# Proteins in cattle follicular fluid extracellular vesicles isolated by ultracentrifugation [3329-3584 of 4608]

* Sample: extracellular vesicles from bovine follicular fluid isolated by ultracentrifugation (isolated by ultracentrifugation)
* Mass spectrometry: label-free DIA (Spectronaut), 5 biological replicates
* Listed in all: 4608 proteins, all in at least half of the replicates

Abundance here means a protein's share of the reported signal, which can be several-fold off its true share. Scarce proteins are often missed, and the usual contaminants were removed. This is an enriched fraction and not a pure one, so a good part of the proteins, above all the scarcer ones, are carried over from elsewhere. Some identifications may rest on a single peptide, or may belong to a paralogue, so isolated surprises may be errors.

Rank	Symbol	Name	Share (ppm)	Seen in
3329	ULK1	non-specific serine/threonine protein kinase	13	5/5
3330	GATA6	GATA binding protein 6	13	4/5
3331	DENND1A	DENN domain containing 1A	13	5/5
3332	WNK1	non-specific serine/threonine protein kinase	13	5/5
3333	ACTR10	Actin related protein 10	13	5/5
3334	ITCH	E3 ubiquitin-protein ligase	13	5/5
3335	THOC5	THO complex 5	13	5/5
3336	STAM2	Signal transducing adaptor molecule 2	13	5/5
3337	RFX1	Regulatory factor X1	13	4/5
3338	NBAS	NBAS subunit of NRZ tethering complex	13	5/5
3339	SHMT2	Serine hydroxymethyltransferase	13	5/5
3340	STAMBPL1	STAM binding protein like 1	13	5/5
3341	PRKACA	cAMP-dependent protein kinase	13	5/5
3342	A0A4W2HBQ4	V-type proton ATPase proteolipid subunit	13	5/5
3343	LOC113882234	BOLA class I histocompatibility antigen, alpha chain BL3-7-like	13	3/5
3344	CANT1	Calcium activated nucleotidase 1	13	5/5
3345	ATL2	Atlastin GTPase 2	13	5/5
3346	ARHGEF18	Rho/Rac guanine nucleotide exchange factor 18	13	5/5
3347	TNPO2	Transportin 2	13	5/5
3348	ATRX	DNA helicase	13	5/5
3349	SLC1A5	Amino acid transporter	13	5/5
3350	TOR1A	Torsin	13	5/5
3351	KDM2A	Lysine demethylase 2A	13	5/5
3352	CHMP2A	Charged multivesicular body protein 2A	13	4/5
3353	CHMP7	Charged multivesicular body protein 7	13	4/5
3354	USP8	Ubiquitin specific peptidase 8	13	5/5
3355	USP39	Ubiquitin specific peptidase 39	13	5/5
3356	RAB11FIP1	RAB11 family interacting protein 1	13	5/5
3357	LOC113884022	Nodal modulator 1	13	5/5
3358	XRN1	5'-3' exoribonuclease 1	13	5/5
3359	TBCK	TBC1 domain containing kinase	13	5/5
3360	SMUG1	Single-strand-selective monofunctional uracil-DNA glycosylase 1	13	5/5
3361	NEK7	NIMA related kinase 7	13	5/5
3362	STX18	Syntaxin-18	13	5/5
3363	CAND2	Cullin associated and neddylation dissociated 2 (putative)	13	5/5
3364	TTC9C	Tetratricopeptide repeat domain 9C	13	4/5
3365	OCIAD1	OCIA domain-containing protein 1	12	4/5
3366	SAP130	Sin3A associated protein 130	12	4/5
3367	AKAP10	A-kinase anchoring protein 10	12	5/5
3368	PARP2	Poly [ADP-ribose] polymerase	12	4/5
3369	ARMH3	Armadillo like helical domain containing 3	12	3/5
3370	DPP8	Dipeptidyl peptidase 8	12	5/5
3371	EML2	EMAP like 2	12	3/5
3372	TBC1D23	TBC1 domain family member 23	12	5/5
3373	POP7	POP7 homolog, ribonuclease P/MRP subunit	12	4/5
3374	CHTOP	Chromatin target of PRMT1	12	5/5
3375	FAP	Fibroblast activation protein alpha	12	5/5
3376	HIP1R	Huntingtin interacting protein 1 related	12	5/5
3377	INTS7	Integrator complex subunit 7	12	5/5
3378	STUM	Stum, mechanosensory transduction mediator homolog	12	5/5
3379	SRSF4	Serine and arginine rich splicing factor 4	12	4/5
3380	SLMAP	Sarcolemma associated protein	12	5/5
3381	PRELP	Proline and arginine rich end leucine rich repeat protein	12	5/5
3382	ATP9B	Phospholipid-transporting ATPase	12	5/5
3383	SH3GLB2	SH3 domain containing GRB2 like, endophilin B2	12	5/5
3384	AP1S1	AP complex subunit sigma	12	5/5
3385	SNRPB2	Small nuclear ribonucleoprotein polypeptide B2	12	5/5
3386	UPF3B	UPF3B regulator of nonsense mediated mRNA decay	12	5/5
3387	MED25	Mediator of RNA polymerase II transcription subunit 25	12	5/5
3388	EFR3A	EFR3 homolog A	12	3/5
3389	ARFGAP2	ADP ribosylation factor GTPase activating protein 2	12	5/5
3390	CBR3	Carbonyl reductase (NADPH)	12	5/5
3391	ZDHHC17	Palmitoyltransferase	12	4/5
3392	ADAMTS1	ADAM metallopeptidase with thrombospondin type 1 motif 1	12	5/5
3393	SEPHS1	selenide, water dikinase	12	5/5
3394	HUS1	Checkpoint protein	12	5/5
3395	POLR3C	DNA-directed RNA polymerase III subunit RPC3	12	5/5
3396	KDSR	3-dehydrosphinganine reductase	12	5/5
3397	ATR	Serine/threonine-protein kinase ATR	12	5/5
3398	APIP	Methylthioribulose-1-phosphate dehydratase	12	5/5
3399	TXLNG	Taxilin gamma	12	5/5
3400	FTO	Alpha-ketoglutarate-dependent dioxygenase FTO	12	5/5
3401	EDC3	Enhancer of mRNA-decapping protein 3	12	5/5
3402	CGGBP1	CGG triplet repeat binding protein 1	12	5/5
3403	GMDS	GDP-mannose 4,6-dehydratase	12	5/5
3404	LIMD1	LIM domains containing 1	12	3/5
3405	OGFR	Opioid growth factor receptor	12	5/5
3406	IFT20	Intraflagellar transport 20	12	5/5
3407	CARTPT	Cocaine- and amphetamine-regulated transcript protein	12	5/5
3408	MLST8	Target of rapamycin complex subunit LST8	12	5/5
3409	DUT	Deoxyuridine 5'-triphosphate nucleotidohydrolase	12	5/5
3410	BCR	BCR activator of RhoGEF and GTPase	12	5/5
3411	PPP6R2	Protein phosphatase 6 regulatory subunit 2	12	5/5
3412	LUZP1	Leucine zipper protein 1	12	5/5
3413	RRAD	GTP-binding protein	12	5/5
3414	HERC2	HECT-type E3 ubiquitin transferase	12	5/5
3415	CHD1L	Chromodomain helicase DNA binding protein 1 like	12	4/5
3416	MEX3C	Mex-3 RNA binding family member C	12	5/5
3417	LOC113896117	Bone marrow stromal cell antigen 2	12	3/5
3418	GNAO1	G protein subunit alpha o1	12	4/5
3419	MAP3K2	Mitogen-activated protein kinase kinase kinase 2	12	3/5
3420	SLC38A1	Solute carrier family 38 member 1	12	5/5
3421	GTF3C1	General transcription factor IIIC subunit 1	12	5/5
3422	SEMA4B	Semaphorin 4B	12	5/5
3423	PLEKHO2	Pleckstrin homology domain containing O2	12	5/5
3424	PDE4DIP	Phosphodiesterase 4D interacting protein	12	5/5
3425	PAPOLA	Poly(A) polymerase	12	5/5
3426	LOC113906688	Cyclin-dependent kinase 11B	12	5/5
3427	CADM4	Cell adhesion molecule 4	12	5/5
3428	MBD3	Methyl-CpG binding domain protein 3	12	4/5
3429	VDAC2	Voltage dependent anion channel 2	12	5/5
3430	FUNDC1	FUN14 domain containing 1	12	5/5
3431	DPM3	Dolichol-phosphate mannosyltransferase subunit 3	12	4/5
3432	MAPKAPK2	non-specific serine/threonine protein kinase	12	4/5
3433	NOL9	Nucleolar protein 9	12	5/5
3434	GEMIN2	Gem-associated protein 2	12	5/5
3435	GLMN	Glomulin, FKBP associated protein	12	5/5
3436	ILVBL	2-hydroxyacyl-CoA lyase 2	12	5/5
3437	PPP4R2	Protein phosphatase 4 regulatory subunit 2	12	5/5
3438	ADGRA3	Adhesion G protein-coupled receptor A3	12	5/5
3439	MARK1	non-specific serine/threonine protein kinase	12	5/5
3440	CNTN1	Contactin-1	12	5/5
3441	PDE8A	Phosphodiesterase	12	5/5
3442	RELCH	RAB11 binding and LisH domain, coiled-coil and HEAT repeat containing	12	5/5
3443	A0A4W2GU31	ATP synthase subunit e, mitochondrial	12	4/5
3444	FNBP1L	Formin-binding protein 1-like	12	5/5
3445	ARHGEF6	Rac/Cdc42 guanine nucleotide exchange factor 6	12	5/5
3446	TUT4	RNA uridylyltransferase	12	5/5
3447	YAP1	Yes associated protein 1	12	5/5
3448	DYM	Dymeclin	12	4/5
3449	LOC113887264	Melanoma-associated antigen D4	12	5/5
3450	PLA2G4A	Phospholipase A2	12	5/5
3451	MYADM	Myeloid associated differentiation marker	12	5/5
3452	EPHB4	receptor protein-tyrosine kinase	12	5/5
3453	TMED5	Transmembrane p24 trafficking protein 5	12	5/5
3454	WTAP	Pre-mRNA-splicing regulator WTAP	12	5/5
3455	WASL	WASP like actin nucleation promoting factor	12	5/5
3456	PIP4P1	Phosphatidylinositol-4,5-bisphosphate 4-phosphatase	12	5/5
3457	PARP14	Poly [ADP-ribose] polymerase	12	5/5
3458	ANKMY2	Ankyrin repeat and MYND domain containing 2	12	5/5
3459	TIMM13	Mitochondrial import inner membrane translocase subunit	12	5/5
3460	MFF	Mitochondrial fission factor	12	5/5
3461	INTS3	Integrator complex subunit 3	12	5/5
3462	CDC16	Cell division cycle 16	12	4/5
3463	ZYX	Zyxin	12	5/5
3464	MYD88	Myeloid differentiation primary response protein MyD88	12	4/5
3465	ASB9	Ankyrin repeat and SOCS box containing 9	12	5/5
3466	PARVA	Parvin alpha	12	5/5
3467	COL4A2	Collagen type IV alpha 2 chain	12	4/5
3468	HTATSF1	HIV-1 Tat specific factor 1	12	5/5
3469	OAT	Ornithine aminotransferase	12	5/5
3470	DHRS1	Dehydrogenase/reductase 1	12	5/5
3471	SPC24	Kinetochore protein Spc24	12	5/5
3472	SCG2	Secretogranin-2	12	4/5
3473	GPKOW	G-patch domain and KOW motifs-containing protein	12	5/5
3474	CTBP2	C-terminal binding protein 2	12	5/5
3475	KLHDC4	Kelch domain containing 4	12	3/5
3476	CPSF4	Cleavage and polyadenylation specificity factor subunit 4	12	5/5
3477	FUBP3	Far upstream element binding protein 3	12	5/5
3478	GATAD2B	GATA zinc finger domain containing 2B	12	5/5
3479	LGALS3	Galectin	12	5/5
3480	PTPN13	Tyrosine-protein phosphatase non-receptor type 13	12	5/5
3481	PLRG1	Pleiotropic regulator 1	12	5/5
3482	GSK3A	[tau protein] kinase	12	5/5
3483	EMC2	ER membrane protein complex subunit 2	12	5/5
3484	TRMT2A	tRNA (uracil(54)-C(5))-methyltransferase	12	5/5
3485	TCAF1	TRPM8 channel-associated factor 1	12	5/5
3486	AGPAT3	1-acylglycerol-3-phosphate O-acyltransferase 3	12	5/5
3487	GTF3C3	General transcription factor IIIC subunit 3	12	5/5
3488	HIKESHI	Protein Hikeshi	12	5/5
3489	GNA14	G protein subunit alpha 14	12	4/5
3490	PPIE	Peptidyl-prolyl cis-trans isomerase	12	5/5
3491	ZSCAN21	Zinc finger and SCAN domain containing 21	12	5/5
3492	POLR3D	RNA polymerase III subunit D	12	5/5
3493	JAM2	Junctional adhesion molecule 2	12	5/5
3494	SMOC1	SPARC related modular calcium binding 1	12	5/5
3495	PCM1	Pericentriolar material 1	12	5/5
3496	ARMC6	Armadillo repeat containing 6	12	5/5
3497	ZZEF1	Zinc finger ZZ-type and EF-hand domain containing 1	12	5/5
3498	ASCC3	Activating signal cointegrator 1 complex subunit 3	12	5/5
3499	RNF185	E3 ubiquitin-protein ligase RNF	12	5/5
3500	GOLGA4	Golgin A4	12	5/5
3501	DAB2	DAB adaptor protein 2	12	5/5
3502	A0A4W2F7Z0	Major allergen I polypeptide chain 1-like	12	4/5
3503	HAUS4	HAUS augmin like complex subunit 4	12	5/5
3504	DMWD	DM1 locus, WD repeat containing	12	5/5
3505	C1GALT1C1	C1GALT1 specific chaperone 1	12	5/5
3506	PARP12	Poly(ADP-ribose) polymerase family member 12	12	3/5
3507	CPM	Carboxypeptidase M	12	5/5
3508	LYPLAL1	palmitoyl-protein hydrolase	12	5/5
3509	TERF2	Telomeric repeat binding factor 2	12	5/5
3510	ARID1B	AT-rich interaction domain 1B	12	5/5
3511	NECAP2	NECAP endocytosis associated 2	12	5/5
3512	RBM45	RNA binding motif protein 45	12	5/5
3513	PRIM1	DNA primase	12	5/5
3514	PLEKHA2	Pleckstrin homology domain containing A2	12	5/5
3515	NFIC	Nuclear factor 1	12	5/5
3516	GPD1L	Glycerol-3-phosphate dehydrogenase	12	3/5
3517	TBL1XR1	Transducin beta like 1 X-linked receptor 1	11	5/5
3518	TCOF1	Treacle ribosome biogenesis factor 1	11	5/5
3519	LOC113899999	Brain ribonuclease	11	4/5
3520	DPF2	Double PHD fingers 2	11	5/5
3521	MFHAS1	Malignant fibrous histiocytoma amplified sequence 1	11	5/5
3522	SPINDOC	Spindlin interactor and repressor of chromatin binding	11	5/5
3523	LATS1	Large tumor suppressor kinase 1	11	4/5
3524	TACC1	Transforming acidic coiled-coil containing protein 1	11	5/5
3525	NUBP1	Cytosolic Fe-S cluster assembly factor NUBP1	11	4/5
3526	RBM15	RNA binding motif protein 15	11	5/5
3527	ATP13A1	Endoplasmic reticulum transmembrane helix translocase	11	4/5
3528	ABL2	Tyrosine-protein kinase	11	5/5
3529	ATG9A	ATP binding cassette subfamily B member 6 (Langereis blood group)	11	5/5
3530	NADSYN1	Glutamine-dependent NAD(+) synthetase	11	5/5
3531	NCEH1	Neutral cholesterol ester hydrolase 1	11	4/5
3532	UBP1	Upstream binding protein 1	11	5/5
3533	DCP1B	5'-(N(7)-methylguanosine 5'-triphospho)-[mRNA] hydrolase	11	5/5
3534	ZNF638	Zinc finger protein 638	11	5/5
3535	MBD1	Methyl-CpG binding domain protein 1	11	5/5
3536	ARHGEF40	Rho guanine nucleotide exchange factor 40	11	5/5
3537	STAT6	Signal transducer and activator of transcription	11	5/5
3538	ATG7	Ubiquitin-like modifier-activating enzyme ATG7	11	5/5
3539	SLIT2	Slit guidance ligand 2	11	5/5
3540	PYM1	PYM homolog 1, exon junction complex associated factor	11	5/5
3541	ATP13A3	Polyamine-transporting ATPase 13A3	11	5/5
3542	BRD4	Bromodomain containing 4	11	5/5
3543	CUTC	Copper homeostasis protein cutC homolog	11	4/5
3544	UBXN6	UBX domain protein 6	11	5/5
3545	APTX	Aprataxin	11	5/5
3546	RANBP2	E3 SUMO-protein ligase RanBP2-like	11	5/5
3547	RHBG	Rh family B glycoprotein	11	4/5
3548	EPHA2	receptor protein-tyrosine kinase	11	5/5
3549	SETD1A	SET domain containing 1A, histone lysine methyltransferase	11	5/5
3550	LOC113900493	Aflatoxin B1 aldehyde reductase member 3	11	5/5
3551	AAMP	Angio associated migratory cell protein	11	5/5
3552	ICAM1	Intercellular adhesion molecule 1	11	5/5
3553	ORC3	Origin recognition complex subunit 3	11	4/5
3554	LOC113879686	Cytochrome c oxidase subunit 5A, mitochondrial	11	3/5
3555	GTF3C2	General transcription factor IIIC subunit 2	11	5/5
3556	SPAG9	Sperm associated antigen 9	11	5/5
3557	ATAD1	ATPase family AAA domain containing 1	11	3/5
3558	RALB	RAS like proto-oncogene B	11	5/5
3559	IKBKB	IkappaB kinase	11	5/5
3560	OGA	O-GlcNAcase	11	5/5
3561	RPRD2	Regulation of nuclear pre-mRNA domain containing 2	11	5/5
3562	ADGRL2	Adhesion G protein-coupled receptor L2	11	5/5
3563	CXorf38	Chromosome X CXorf38 homolog	11	5/5
3564	STK24	Serine/threonine kinase 24	11	5/5
3565	OSBPL6	Oxysterol-binding protein	11	5/5
3566	RP2	Protein XRP2	11	5/5
3567	GPR108	G protein-coupled receptor 108	11	5/5
3568	UGGT2	UDP-glucose glycoprotein glucosyltransferase 2	11	5/5
3569	ARL6	ADP-ribosylation factor-like protein 6	11	5/5
3570	NISCH	Nischarin	11	5/5
3571	CCDC47	PAT complex subunit CCDC47	11	3/5
3572	ROBO2	Roundabout guidance receptor 2	11	5/5
3573	NADK2	NAD(+) kinase	11	5/5
3574	TSNARE1	t-SNARE domain containing 1	11	4/5
3575	RGS6	Regulator of G protein signaling 6	11	4/5
3576	CHRD	Chordin	11	5/5
3577	LRRN1	Leucine rich repeat neuronal 1	11	5/5
3578	DHCR24	24-dehydrocholesterol reductase	11	5/5
3579	CHAMP1	Chromosome alignment maintaining phosphoprotein 1	11	5/5
3580	LOC113884536	Steroid 17-alpha-hydroxylase/17,20 lyase	11	5/5
3581	POLE3	DNA polymerase epsilon 3, accessory subunit	11	3/5
3582	MORF4L1	Mortality factor 4 like 1	11	5/5
3583	LLPH	Protein LLP homolog	11	5/5
3584	CHORDC1	Cysteine and histidine-rich domain-containing protein 1	11	5/5